# PDZ and LIM domain protein 1 (PDLI1), Salmo salar

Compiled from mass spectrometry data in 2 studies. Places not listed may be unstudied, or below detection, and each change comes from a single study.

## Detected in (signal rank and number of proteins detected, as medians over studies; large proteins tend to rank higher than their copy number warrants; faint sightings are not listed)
- skin mucus  no. 450 of 860 (1 study)
- pituitary gland  no. 2200 of 9400 (1 study)
- telencephalon  no. 2600 of 9700 (1 study)
- cerebellum  no. 3000 of 9300 (1 study)
- optic tectum  no. 3500 of 9400 (1 study)
- medulla oblongata  no. 4000 of 9100 (1 study)